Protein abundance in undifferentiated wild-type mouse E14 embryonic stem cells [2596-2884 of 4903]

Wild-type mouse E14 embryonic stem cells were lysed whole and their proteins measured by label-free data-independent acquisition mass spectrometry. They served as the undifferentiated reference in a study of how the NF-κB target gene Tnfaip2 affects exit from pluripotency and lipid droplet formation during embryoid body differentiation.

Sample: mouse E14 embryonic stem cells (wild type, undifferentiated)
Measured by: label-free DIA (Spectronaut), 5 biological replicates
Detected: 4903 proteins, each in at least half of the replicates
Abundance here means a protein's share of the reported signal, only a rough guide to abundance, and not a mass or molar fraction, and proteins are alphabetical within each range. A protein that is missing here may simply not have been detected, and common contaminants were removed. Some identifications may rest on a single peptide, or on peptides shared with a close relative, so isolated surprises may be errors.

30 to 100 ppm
Bacc1 [Q9DCT6]; Cnot11 [Q9CWN7]; Dbt [P53395]; Dctd [Q8K2D6]; Dhcr7 [O88455]; Dph7 [Q9CYU6]; Grcc10 [O35127]; Hebp1 [Q9R257]; Isoc2a [P85094]; Knop1 [Q9Z2Q2]; Lamp2 [P17047]; Mlf2 [Q99KX1]; Mogs [Q80UM7]; Mrps9 [Q9D7N3]; Ostc [Q78XF5]; Pmf1 [Q9CPV5]; Srxn1 [Q9D975]; Timm9 [Q9WV98].
Tpp1 [O89023]; Ttc27 [Q8CD92]; Usp19 [Q3UJD6]; Vps26a [P40336]; Xpot [Q9CRT8].

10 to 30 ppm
Abt1 [Q9QYL7]; Acacb [E9Q4Z2]; Acsl4 [Q9QUJ7]; Acyp1 [P56376]; Afm [O89020]; Agk [Q9ESW4]; Akap9 [Q70FJ1]; Akna [Q80VW7]; Akr7a2 [Q8CG76]; Aldh1l1 [Q8R0Y6]; Anapc4 [Q91W96]; Anapc5 [Q8BTZ4]; Anks1a [P59672]; Ankzf1 [Q80UU1]; Ap1s1 [P61967]; Apool [Q78IK4]; Arfgap2 [Q99K28]; Arl8b [Q9CQW2]; Armc1 [Q9D7A8]; Armcx2 [Q6A058].
Asb6 [Q91ZU1]; Ascc1 [Q9D8Z1]; Asf1b [Q9DAP7]; Atl2 [Q6PA06]; Atp6v0c [P63082]; Atp6v1d [P57746]; Bcl2l13 [P59017]; Birc5 [O70201]; Bloc1s2 [Q9CWG9]; Brd3 [Q8K2F0]; Bud23 [Q9CY21]; C1d [O35473]; Casc3 [Q8K3W3]; Ccdc6 [D3YZP9]; Cdc27 [A2A6Q5]; Cdc40 [Q9DC48]; Cdipt [Q8VDP6]; Cetn2 [Q9R1K9]; Cetn3 [O35648]; Chaf1a [Q9QWF0].
Chchd2 [Q9D1L0]; Chd1 [P40201]; Chd8 [Q09XV5]; Chmp1a [Q921W0]; Clic4 [Q9QYB1]; Cmss1 [Q9CZT6]; Cnot2 [Q8C5L3]; Commd10 [Q8JZY2]; Coprs [Q9CQ13]; Cox7a2l [Q61387]; Cstb [Q62426]; Ctbp1 [O88712]; Ctsl [P06797]; Cwc25 [Q9DBF7]; Dcp1a [Q91YD3]; Dmtn [Q9WV69]; Dpm3 [Q9D1Q4]; Dppa2 [Q9CWH0]; Dsp [E9Q557]; Dvl2 [Q60838].
Dynlt1 [P51807]; Eefsec [Q9JHW4]; Efl1 [Q8C0D5]; Eif2d [Q61211]; Eif4e2 [Q8BMB3]; Elavl2 [Q60899]; Elp5 [Q99L85]; Emb [P21995]; Ercc6l [Q8BHK9]; Erf [P70459]; Faf2 [Q3TDN2]; Fam210a [Q8BGY7]; Fam32a [Q9CR80]; Fam3c [Q91VU0]; Fbxl19 [Q6PB97]; Fbxo2 [Q80UW2]; Fbxw8 [Q8BIA4]; Fhl3 [Q9R059]; Fntb [Q8K2I1]; FRRS1 [Q8K385].
Fsaf1 [Q8CIL4]; Gadd45gip1 [Q9CR59]; Galm [Q8K157]; Gcat [O88986]; Gcdh [Q60759]; Gfpt1 [P47856]; Gipc1 [Q9Z0G0]; Gkap1 [Q9JMB0]; Gpd1l [Q3ULJ0]; Gsk3b [Q9WV60]; Gtf2a2 [Q80ZM7]; Gtf2b [P62915]; Hacd3 [Q8K2C9]; Hectd1 [Q69ZR2]; Hgs [Q99LI8]; Hmg20a [Q9DC33]; Hmgb3 [O54879]; Hp1bp3 [Q3TEA8]; Hpcal1 [P62748]; Hs1bp3 [Q3TC93].
Hspa1b/Hspa1a [P17879]; Hspa1l [P16627]; Ing5 [Q9D8Y8]; Ints6 [Q6PCM2]; Irf2bp1 [Q8R3Y8]; Jagn1 [Q5XKN4]; Khdrbs3 [Q9R226]; Kif20b [Q80WE4]; Kif4 [P33174]; Klc2 [O88448]; Kntc1 [Q8C3Y4]; Kpna6 [O35345]; Krt8 [P11679]; Lancl1 [O89112]; Lig3 [P97386]; Llgl2 [Q3TJ91]; Lsm14a [Q8K2F8]; Lsm14b [Q8CGC4]; Lum [P51885]; Macroh2a2 [Q8CCK0].
Man2b1 [O09159]; Mapk9 [Q9WTU6]; Marchf5 [Q3KNM2]; Meaf6 [Q2VPQ9]; Med4 [Q9CQA5]; Med9 [Q8VCS6]; Mettl3 [Q8C3P7]; Micos13 [Q8R404]; Mink1 [Q9JM52]; Mkrn2 [Q9ERV1]; Mnat1 [P51949]; Mphosph6 [Q9D1Q1]; Mrgbp [Q9DAT2]; Mrpl17 [Q9D8P4]; Mrpl18 [Q9CQL5]; Mrpl28 [Q9D1B9]; Mrpl41 [Q9CQN7]; Mrpl43 [Q99N89]; Mrpl47 [Q8K2Y7]; Mrpl58 [Q8R035].
Mrps10 [Q80ZK0]; Mrps17 [Q9CQE3]; Mrps26 [Q80ZS3]; Mvp [Q9EQK5]; N4bp1 [Q6A037]; Naa30 [Q8CES0]; Napg [Q9CWZ7]; Ncdn [Q9Z0E0]; Nck1 [Q99M51]; Ndc1 [Q8VCB1]; Ndufa11 [Q9D8B4]; Ndufa12 [Q7TMF3]; Ndufc2 [Q9CQ54]; Nectin2 [P32507]; Nelfb [Q8C4Y3]; Nhlrc2 [Q8BZW8]; Niban2 [Q8R1F1]; Nln [Q91YP2]; Npc2 [Q9Z0J0]; Nrf1 [Q9WU00].
Nsmce1 [Q9D720]; Nt5c [Q9JM14]; Ntmt1 [Q8R2U4]; Orc4 [O88708]; Orc6 [Q9WUJ8]; Otud6b [Q8K2H2]; Ovca2 [Q9D7E3]; Pak4 [Q8BTW9]; Parp2 [O88554]; Pcbp3 [P57722]; Pcgf2 [P23798]; Pcmt1 [P23506]; Pdcd4 [Q61823]; Pdk3 [Q922H2]; Pdlim5 [Q8CI51]; Pdxk [Q8K183]; Pfkm [P47857]; Pgk2 [P09041]; Phf6 [Q9D4J7]; Pias1 [O88907].
Pld3 [O35405]; Pmvk [Q9D1G2]; Pnpla6 [Q3TRM4]; Pold2 [O35654]; Polr1g [Q76KJ5]; Polr2f [P61219]; Pomp [Q9CQT5]; Pop4 [Q9CR08]; Ppil2 [Q9D787]; Ppme1 [Q8BVQ5]; Ppp1r21 [Q3TDD9]; Ppp3cb [P48453]; Prim1 [P20664]; Prkaa1 [Q5EG47]; Prmt7 [Q922X9]; Prpf38b [Q80SY5]; Prrc2b [Q7TPM1]; Ptk2 [P34152]; Pygb [Q8CI94]; Rabggtb [P53612].
Rabif [Q91X96]; Rad51 [Q08297]; Rbbp6 [P97868]; Rbm22 [Q8BHS3]; Riok2 [Q9CQS5]; Riox2 [Q8CD15]; Romo1 [P60603]; Rpap1 [Q80TE0]; Rpp38 [Q80UU2]; Rraga [Q80X95]; Sacm1l [Q9EP69]; Sar1a [P36536]; Sdc4 [O35988]; Sdhc [Q9CZB0]; Sec63 [Q8VHE0]; Serpinb6 [Q60854]; Setd3 [Q91WC0]; Ska2 [Q9CR46]; Slc38a4 [Q8R1S9]; Slc39a10 [Q6P5F6].
Smn1 [P97801]; Snrnp27 [Q8K194]; Snx27 [Q3UHD6]; Spry4 [Q9WTP2]; Srbd1 [Q497V5]; Srek1 [Q8BZX4]; Stau1 [Q9Z108]; Surf1 [P09925]; Syngr1 [O55100]; Syngr2 [O55101]; Tarbp2 [P97473]; Tdp2 [Q9JJX7]; Terf1 [P70371]; Tet1 [Q3URK3]; Tfdp1 [Q08639]; Tfe3 [Q64092]; Tfip11 [Q9ERA6]; Thada [A8C756]; Timm17b [Q9Z0V7]; Tk1 [P04184].
Tmem165 [P52875]; Tmx1 [Q8VBT0]; Tns3 [Q5SSZ5]; Tomm6 [Q9CQN3]; Trappc6b [Q9D289]; Trmt5 [Q9D0C4]; Trp53i11 [Q4QQM4]; Trub1 [Q8C0D0]; Tsen15 [Q8R3W5]; Txn2 [P97493]; Uba5 [Q8VE47]; Ube2o [Q6ZPJ3]; Ube3c [Q80U95]; Ufl1 [Q8CCJ3]; Uqcr11 [Q9CPX8]; Usp28 [Q5I043]; Usp47 [Q8BY87]; Vac14 [Q80WQ2]; Wdr26 [Q8C6G8]; Wdr4 [Q9EP82].
Wdr55 [Q9CX97]; Zc3h14 [Q8BJ05]; Zfand1 [Q8BFR6]; Zmym4 [A2A791]; Znf280c [Q6P3Y5]; Znf428 [Q8C1M2].